## Sus scrofa Sus scrofa cyclin H (CCNH), mRNA. (CCNH)

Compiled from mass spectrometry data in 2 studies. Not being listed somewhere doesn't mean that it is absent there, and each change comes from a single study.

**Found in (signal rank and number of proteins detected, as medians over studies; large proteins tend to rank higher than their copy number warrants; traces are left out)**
* left ventricle  no. 2800 of 5000 (1 study)
* right atrium  no. 2900 of 5200 (1 study)
* pancreatic ductal organoids  no. 5000 of 8300 (1 study)